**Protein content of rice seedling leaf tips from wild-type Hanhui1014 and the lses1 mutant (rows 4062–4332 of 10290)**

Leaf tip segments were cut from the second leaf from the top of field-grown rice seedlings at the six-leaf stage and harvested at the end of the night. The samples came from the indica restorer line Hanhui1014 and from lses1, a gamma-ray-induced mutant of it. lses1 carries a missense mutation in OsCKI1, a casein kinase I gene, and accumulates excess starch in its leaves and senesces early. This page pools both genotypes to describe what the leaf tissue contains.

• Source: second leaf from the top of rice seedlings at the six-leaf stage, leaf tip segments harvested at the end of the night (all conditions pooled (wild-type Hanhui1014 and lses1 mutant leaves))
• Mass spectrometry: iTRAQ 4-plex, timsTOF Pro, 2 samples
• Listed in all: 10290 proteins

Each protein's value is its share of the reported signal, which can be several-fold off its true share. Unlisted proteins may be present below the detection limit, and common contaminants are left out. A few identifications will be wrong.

4062. OsI_01602, Dihydrolipoamide acetyltransferase component of pyruvate dehydrogenase complex	34 ppm
4063. SPDSYN1, Spermidine synthase 1	34 ppm
4064. Os02g0788400, Eukaryotic translation initiation factor 3 subunit G	34 ppm
4065. A0A0E0GDV2, Eukaryotic translation initiation factor 3 subunit G	34 ppm
4066. OsI_09223, Eukaryotic translation initiation factor 3 subunit G	34 ppm
4067. G3CKJ0, Ubiquitin activating enzyme	34 ppm
4068. Os02g0506500, Ubiquitin-like modifier-activating enzyme 5	34 ppm
4069. OsJ_02352, lycopene beta-cyclase	34 ppm
4070. Os01g0581300, Os01g0581300 protein	34 ppm
4071. OsI_02559, lycopene beta-cyclase	34 ppm
4072. A0A0E0GVZ6, Uncharacterized protein	34 ppm
4073. OsI_14185, Uncharacterized protein	34 ppm
4074. OSJNBb0027B08.3, Os03g0831800 protein	34 ppm
4075. OsI_09981, Anaphase-promoting complex subunit 4-like WD40 domain-containing protein	34 ppm
4076. A0A0E0J439, Anaphase-promoting complex subunit 4-like WD40 domain-containing protein	34 ppm
4077. LOC_Os11g39650, Os11g0610700 protein	34 ppm
4078. OsJ_26867, Anaphase-promoting complex subunit 4-like WD40 domain-containing protein	34 ppm
4079. A0A0E0IA72, Rubredoxin-like domain-containing protein	34 ppm
4080. OsI_28872, Rubredoxin-like domain-containing protein	34 ppm
4081. Os08g0323400, Os08g0323400 protein	34 ppm
4082. LOC_Os10g41030, Agenet domain containing protein expressed	33 ppm
4083. OsI_34630, Agenet domain-containing protein	33 ppm
4084. OsJ_32446, Agenet domain-containing protein	33 ppm
4085. OSJNBa0042H09.8, Agenet domain containing protein expressed	33 ppm
4086. OSIGBa0113E10.3, H0212B02.13 protein	33 ppm
4087. OsI_17700, beta-aspartyl-peptidase	33 ppm
4088. OSJNBb0059K02.14, OSJNBb0059K02.14 protein	33 ppm
4089. OsI_07774, ABC1 atypical kinase-like domain-containing protein	33 ppm
4090. P0703B01.21-1, Os02g0575500 protein	33 ppm
4091. A0A0E0G8P7, ABC1 atypical kinase-like domain-containing protein	33 ppm
4092. A0A0E0HIC9, glutathione transferase	33 ppm
4093. OsI_34427, glutathione transferase	33 ppm
4094. LOC_Os10g38690, Glutathione S-transferase GSTU6 putative	33 ppm
4095. OsI_27546, Enoyl reductase (ER) domain-containing protein	33 ppm
4096. Os08g0109200, Os08g0109200 protein	33 ppm
4097. A0A0E0I6F0, Enoyl reductase (ER) domain-containing protein	33 ppm
4098. OsI_07232, Uncharacterized protein	33 ppm
4099. OJ1122_H01.44, Putative quercetin 3-O-glucoside-6''-O-malonyltransferase	33 ppm
4100. A0A0E0J1P5, SKP1-like protein	33 ppm
4101. SKP1, SKP1-like protein 1	33 ppm
4102. OsI_36004, SKP1-like protein	33 ppm
4103. A0A0E0IV36, Cytochrome b5 heme-binding domain-containing protein	33 ppm
4104. LOC_Os10g37420, Cytochrome b5 putative expressed	33 ppm
4105. OsI_34332, Cytochrome b5 heme-binding domain-containing protein	33 ppm
4106. OsJ_32170, Cytochrome b5 heme-binding domain-containing protein	33 ppm
4107. Os10g0520600, Os10g0520600 protein	33 ppm
4108. A0A0E0IV52, UBX domain-containing protein	33 ppm
4109. OsI_34349, UBX domain-containing protein	33 ppm
4110. A0A0E0INE5, nicotinate-nucleotide diphosphorylase (carboxylating)	33 ppm
4111. A0A0E0INE6, nicotinate-nucleotide diphosphorylase (carboxylating)	33 ppm
4112. A0A0E0IS01, 40S ribosomal protein S17	33 ppm
4113. Os10g0411800, 40S ribosomal protein S17-4 putative expressed	33 ppm
4114. OsI_33538, 40S ribosomal protein S17	33 ppm
4115. A0A0E0FJM8, Transcription factor Pur-alpha 1	33 ppm
4116. Os01g0260700, Os01g0260700 protein	33 ppm
4117. OsI_01264, Transcription factor Pur-alpha 1	33 ppm
4118. P0699D11.18, Purine rich element binding protein B-like	33 ppm
4119. A0A0E0GKB4, Coronatine-insensitive protein 1	33 ppm
4120. COI2, Coronatine-insensitive protein homolog 2	33 ppm
4121. A0A0E0HT10, Glycosyltransferase	33 ppm
4122. OSJNBa0042I09.9, Ubiquinone biosynthesis monooxygenase COQ6 mitochondrial	33 ppm
4123. COQ6, Ubiquinone biosynthesis monooxygenase COQ6 mitochondrial	33 ppm
4124. Os03g0839100, Os03g0839100 protein	33 ppm
4125. Q6QN20, Glutathione S-transferase GSTF14	33 ppm
4126. LOC_Os03g04220, Glutathione S-transferase N-terminal domain containing protein expressed	33 ppm
4127. A0A0E0GGE1, glutathione transferase	33 ppm
4128. OsI_09885, glutathione transferase	33 ppm
4129. A0A0E0FSZ9, tryptophan--tRNA ligase	32 ppm
4130. A0A0E0FT01, tryptophan--tRNA ligase	32 ppm
4131. OsI_03697, tryptophan--tRNA ligase	32 ppm
4132. P0439E07.32-2, Os01g0743400 protein	32 ppm
4133. OsI_27029, Uncharacterized protein	32 ppm
4134. A0A0E0I4M4, Dipeptidylpeptidase IV N-terminal domain-containing protein	32 ppm
4135. OsI_20596, Uncharacterized protein	32 ppm
4136. P0076O17.10, Auxin response factor	32 ppm
4137. Os08g0206900, Os08g0206900 protein	32 ppm
4138. OsI_28227, Uncharacterized protein	32 ppm
4139. A0A0E0G5W7, T-complex protein 1 subunit delta	32 ppm
4140. OsI_29091, T-complex protein 1 subunit delta	32 ppm
4141. A0A0E0G5W8, T-complex protein 1 subunit delta	32 ppm
4142. Os02g0332200, T-complex protein 1 subunit delta	32 ppm
4143. Os08g0276100, Os08g0276100 protein	32 ppm
4144. OsI_28865, GrpE protein homolog	32 ppm
4145. Os08g0338700, GrpE protein homolog	32 ppm
4146. A0A0E0IAI4, GrpE protein homolog	32 ppm
4147. A0A0E0G1Q3, Alpha-N-acetylglucosaminidase	32 ppm
4148. A0A0E0G1Q2, Alpha-N-acetylglucosaminidase	32 ppm
4149. OsJ_10898, Alpha-N-acetylglucosaminidase	32 ppm
4150. OsI_11626, Alpha-N-acetylglucosaminidase	32 ppm
4151. A0A0E0G1Q1, Alpha-N-acetylglucosaminidase	32 ppm
4152. A0A0E0HT92, EF-hand domain-containing protein	32 ppm
4153. Os06g0604500, Os06g0604500 protein	32 ppm
4154. A0A0E0GF50, V-type proton ATPase subunit F	32 ppm
4155. N15, V-type proton ATPase subunit F	32 ppm
4156. A0A0E0H9Y5, Dihydrolipoyl dehydrogenase	32 ppm
4157. OsJ_17207, Dihydrolipoyl dehydrogenase	32 ppm
4158. OsI_37850, Outer envelope pore protein 37, chloroplastic	32 ppm
4159. A0A0E0J826, Outer envelope pore protein 37, chloroplastic	32 ppm
4160. A0A0E0IJ15, cinnamyl-alcohol dehydrogenase	32 ppm
4161. A0A0E0IQS3, Uncharacterized protein	32 ppm
4162. Os10g0339600, Large secreted protein putative expressed	32 ppm
4163. OsI_11337, non-reducing end alpha-L-arabinofuranosidase	32 ppm
4164. A0A0E0GLR7, Mitochondrial import receptor subunit TOM40-1	32 ppm
4165. LOC_Os03g20750, Mitochondrial import receptor subunit TOM40 putative expressed	32 ppm
4166. OsI_11365, Mitochondrial import receptor subunit TOM40-1	32 ppm
4167. H0624F09.6, UBX domain-containing protein	32 ppm
4168. OsI_17866, UBX domain-containing protein	32 ppm
4169. OsJ_16574, UBX domain-containing protein	32 ppm
4170. A0A0E0H790, UBX domain-containing protein	32 ppm
4171. Os04g0670800, UBX domain-containing protein	32 ppm
4172. B1370C05.20, Putative HECT ubiquitin-protein ligase 3	32 ppm
4173. A0A0E0FZT0, HECT-type E3 ubiquitin transferase	32 ppm
4174. A0A0E0FZT1, HECT-type E3 ubiquitin transferase	32 ppm
4175. A0A0E0H6Q1, CCB4	32 ppm
4176. OsI_17698, Uncharacterized protein	32 ppm
4177. Os04g0650500, OSJNBb0059K02.12 protein	32 ppm
4178. H0212B02.11, H0212B02.11 protein	32 ppm
4179. A0A0E0IR90, Protein phosphatase	32 ppm
4180. A0A0E0FFP0, SUF system FeS cluster assembly SufBD core domain-containing protein	32 ppm
4181. OsI_03347, Serine/threonine-protein phosphatase	32 ppm
4182. A0A0E0FRJ7, Serine/threonine-protein phosphatase	32 ppm
4183. Os01g0691700, Serine/threonine-protein phosphatase	32 ppm
4184. A0A0E0HUM1, KOW domain-containing protein	32 ppm
4185. Os06g0683200, Os06g0683200 protein	32 ppm
4186. OsI_24210, KOW domain-containing protein	32 ppm
4187. OJA1212_C06.23, Acetyltransferase component of pyruvate dehydrogenase complex	32 ppm
4188. OsI_05488, Acetyltransferase component of pyruvate dehydrogenase complex	32 ppm
4189. A0A0E0FZW3, Acetyltransferase component of pyruvate dehydrogenase complex	32 ppm
4190. A0A0E0IM07, Enoyl reductase (ER) domain-containing protein	32 ppm
4191. OsI_31936, Enoyl reductase (ER) domain-containing protein	32 ppm
4192. Os09g0503100, Os09g0503100 protein	32 ppm
4193. Os03g0617900, Probable N-acetyl-gamma-glutamyl-phosphate reductase, chloroplastic	32 ppm
4194. A0A0E0GQJ4, Probable N-acetyl-gamma-glutamyl-phosphate reductase, chloroplastic	32 ppm
4195. OsI_12624, Probable N-acetyl-gamma-glutamyl-phosphate reductase, chloroplastic	32 ppm
4196. Os04g0466600, Os04g0466600 protein	32 ppm
4197. OSIGBa0115M15.6, OSIGBa0115M15.6 protein	32 ppm
4198. OsI_16239, Agmatine deiminase	32 ppm
4199. A0A0E0H1W1, Agmatine deiminase	32 ppm
4200. LSM3, U6 snRNA-associated Sm-like protein LSm3	32 ppm
4201. OsI_27305, 60S ribosomal protein L22-2	32 ppm
4202. A0A0E0I5K8, Uncharacterized protein	32 ppm
4203. P0618H09.1, Os07g0674200 protein	32 ppm
4204. A0A0E0IS36, Acylamino-acid-releasing enzyme	32 ppm
4205. LOC_Os12g38170, Os12g0569500 protein	32 ppm
4206. OsI_20570, TRUD domain-containing protein	32 ppm
4207. OsJ_19147, TRUD domain-containing protein	32 ppm
4208. A0A0E0HGR6, TRUD domain-containing protein	32 ppm
4209. A0A0E0HGR5, TRUD domain-containing protein	32 ppm
4210. OsI_35702, RRM domain-containing protein	32 ppm
4211. A0A0E0FY79, E2 ubiquitin-conjugating enzyme	32 ppm
4212. OsI_00059, 1-deoxy-D-xylulose-5-phosphate reductoisomerase	31 ppm
4213. Os08g0167500, Os08g0167500 protein	31 ppm
4214. OsI_27953, Uncharacterized protein	31 ppm
4215. A0A0E0HSI2, Protein CHLORORESPIRATORY REDUCTION 6, chloroplastic	31 ppm
4216. OsI_10598, Uncharacterized protein	31 ppm
4217. LOC_Os03g12560, Expressed protein	31 ppm
4218. A0A0E0GJ99, Methyltransferase type 11 domain-containing protein	31 ppm
4219. OsJ_13194, Uncharacterized protein	31 ppm
4220. A0A0E0GVV4, Uncharacterized protein	31 ppm
4221. OJ1111_B11.12, Expressed protein	31 ppm
4222. orfB, ORFB protein	31 ppm
4223. O47951, H(+)-transporting two-sector ATPase	31 ppm
4224. atp8, H(+)-transporting two-sector ATPase	31 ppm
4225. Os02g0139300, Os02g0139300 protein	31 ppm
4226. OsI_05789, glucan endo-1,3-beta-D-glucosidase	31 ppm
4227. A0A0E0G0X2, glucan endo-1,3-beta-D-glucosidase	31 ppm
4228. OsI_12293, RNA helicase	31 ppm
4229. EIF4A3B, Eukaryotic initiation factor 4A-III homolog B	31 ppm
4230. EIF4A3A, Eukaryotic initiation factor 4A-III homolog A	31 ppm
4231. A0A0E0G1Y4, RNA helicase	31 ppm
4232. A0A0E0FQ03, RNA helicase	31 ppm
4233. OsI_03008, RNA helicase	31 ppm
4234. OsJ_11472, RNA helicase	31 ppm
4235. OsI_13743, Tubulin beta chain	31 ppm
4236. TUBB7, Tubulin beta-7 chain	31 ppm
4237. A0A0E0ITA5, Tubulin beta chain	31 ppm
4238. OsI_22686, Alpha/beta hydrolase fold-3 domain-containing protein	31 ppm
4239. A0A0E0HPI1, Alpha/beta hydrolase fold-3 domain-containing protein	31 ppm
4240. Os06g0306600, Os06g0306600 protein	31 ppm
4241. OsI_04670, Bidirectional sugar transporter SWEET	31 ppm
4242. A0A0E0FWL0, Bidirectional sugar transporter SWEET	31 ppm
4243. SWEET1A, Bidirectional sugar transporter SWEET1a	31 ppm
4244. OsI_26152, Lon N-terminal domain-containing protein	31 ppm
4245. A0A0E0I1S3, Lon N-terminal domain-containing protein	31 ppm
4246. Os07g0509700, Os07g0509700 protein	31 ppm
4247. OEP21, Outer envelope pore protein 21, chloroplastic	31 ppm
4248. OsI_25040, Glutathione S-transferase	31 ppm
4249. Os07g0168300, Os07g0168300 protein	31 ppm
4250. A0A0E0HX40, Glutathione S-transferase	31 ppm
4251. LOC_Os12g08170, Dihydrolipoamide acetyltransferase component of pyruvate dehydrogenase complex	31 ppm
4252. OsI_14217, Ferredoxin	31 ppm
4253. A0A0E0GW34, Ferredoxin	31 ppm
4254. A0A0A0QUT2, Ferredoxin	31 ppm
4255. LOC_Os03g61960, Ferredoxin	31 ppm
4256. OsI_24651, Phytocyanin domain-containing protein	31 ppm
4257. OJ1118_G09.114, Blue copper-binding protein-like	31 ppm
4258. R40C1, Ricin B-like lectin R40C1	31 ppm
4259. OsI_11398, Uncharacterized protein	31 ppm
4260. A0A0E0GLU3, PH domain-containing protein	31 ppm
4261. a2, Plasma membrane ATPase	31 ppm
4262. OsI_30253, GST N-terminal domain-containing protein	31 ppm
4263. A0A0E0I1R4, Malvidin galactosylase UGT88C3	31 ppm
4264. A0A0E0I1R1, Malvidin galactosylase UGT88C3	31 ppm
4265. A0A0E0I1R2, Malvidin galactosylase UGT88C3	31 ppm
4266. OsJ_24044, Uncharacterized protein	31 ppm
4267. TDC2, Tryptophan decarboxylase 2	31 ppm
4268. A0A0E0IM84, Nucleotide exchange factor Fes1 domain-containing protein	31 ppm
4269. OsI_32019, Nucleotide exchange factor Fes1 domain-containing protein	31 ppm
4270. OsI_05726, Uncharacterized protein	31 ppm
4271. Os02g0131300, ATP synthase	31 ppm
4272. A0A0E0G0M6, Mitochondrial ATP synthase	31 ppm
4273. A0A0E0IJP4, Uncharacterized protein	31 ppm
4274. OsI_31408, Uncharacterized protein	31 ppm
4275. Os07g0191000, Os07g0191000 protein	31 ppm
4276. OsJ_10340, Gnk2-homologous domain-containing protein	31 ppm
4277. A0A0E0FLX0, Gnk2-homologous domain-containing protein	31 ppm
4278. OsI_10995, Gnk2-homologous domain-containing protein	31 ppm
4279. Os03g0277700, 33 kDa secretory protein putative expressed	31 ppm
4280. P0482F12.6, Putative Lil3 protein	31 ppm
4281. OsI_05674, Alkaline/neutral invertase	31 ppm
4282. Os02g0125700, Os02g0125700 protein	31 ppm
4283. P0402A09.21, Os01g0102300 protein	31 ppm
4284. A0A0E0IKL1, Thylakoid lumenal 17.9 kDa protein, chloroplastic	31 ppm
4285. OsI_00021, Uncharacterized protein	31 ppm
4286. OsJ_19397, Ribosomal eL28/Mak16 domain-containing protein	31 ppm
4287. A6MZK4, 60S ribosomal protein l28	31 ppm
4288. Os05g0541900, Os05g0541900 protein	31 ppm
4289. A0A0E0HHK0, Ribosomal eL28/Mak16 domain-containing protein	31 ppm
4290. OJ1362_G11.15, Putative 60S ribosomal L28 protein	31 ppm
4291. OsI_20825, Ribosomal eL28/Mak16 domain-containing protein	31 ppm
4292. bip108, 60S ribosomal protein L22-2 putative expressed	31 ppm
4293. A0A0E0GM85, Uncharacterized protein	31 ppm
4294. OsI_11522, Uncharacterized protein	31 ppm
4295. orf389, Ribulose bisphosphate carboxylase large chain	31 ppm
4296. Os02g0814700, Os02g0814700 protein	31 ppm
4297. OSJNBa0006L06.7, 60S ribosomal protein L17	31 ppm
4298. OsI_09417, 60S ribosomal protein L23	31 ppm
4299. A0A0E0IT77, 60S ribosomal protein L23	31 ppm
4300. Os03g0139100, Os03g0139100 protein	31 ppm
4301. Os08g0344300, Mitochondrial pyruvate carrier	31 ppm
4302. OsI_07919, Homoserine dehydrogenase	31 ppm
4303. LOC_Os11g03470, Homoserine dehydrogenase	31 ppm
4304. PRXIIF, Peroxiredoxin-2F, mitochondrial	31 ppm
4305. A0A0E0GVZ3, phosphoribosylformylglycinamidine cyclo-ligase	31 ppm
4306. LOC_Os03g14530, 40S ribosomal protein S20 putative expressed	31 ppm
4307. OsI_10762, Small ribosomal subunit protein uS10 domain-containing protein	31 ppm
4308. A0A0E0GJR0, UDP-glucuronate 4-epimerase	31 ppm
4309. Os11g0191400, Probable NAD kinase 2, chloroplastic	30 ppm
4310. A0A0E0GFL3, Uncharacterized protein	30 ppm
4311. Os03g0836200, Os03g0836200 protein	30 ppm
4312. OsI_14220, Uncharacterized protein	30 ppm
4313. A0A0E0GW38, Uncharacterized protein	30 ppm
4314. A0A0E0GUI2, Amine oxidase domain-containing protein	30 ppm
4315. A0A0E0GUI3, Amine oxidase domain-containing protein	30 ppm
4316. A0A0E0GUI1, Amine oxidase domain-containing protein	30 ppm
4317. Os03g0784000, Amine oxidase putative expressed	30 ppm
4318. A0A0E0GUI4, Amine oxidase domain-containing protein	30 ppm
4319. A0A0E0GUI6, Amine oxidase domain-containing protein	30 ppm
4320. UGLYAH, Probable (S)-ureidoglycine aminohydrolase	30 ppm
4321. OsI_26077, (S)-ureidoglycine aminohydrolase	30 ppm
4322. H0413E07.6, H0413E07.6 protein	30 ppm
4323. OsI_17654, Bifunctional inhibitor/plant lipid transfer protein/seed storage helical domain-containing protein	30 ppm
4324. OSJNBa0033G05.15, OSJNBa0033G05.15 protein	30 ppm
4325. OsJ_16391, Bifunctional inhibitor/plant lipid transfer protein/seed storage helical domain-containing protein	30 ppm
4326. Os04g0644400, Os04g0644400 protein	30 ppm
4327. Os07g0150500, Os07g0150500 protein	30 ppm
4328. A0A0E0JBR2, Uncharacterized protein	30 ppm
4329. OsI_24913, Uncharacterized protein	30 ppm
4330. OsI_38062, Uncharacterized protein	30 ppm
4331. Os12g0407500, Os12g0407500 protein	30 ppm
4332. A0A0E0GC24, Anion-transporting ATPase-like domain-containing protein	30 ppm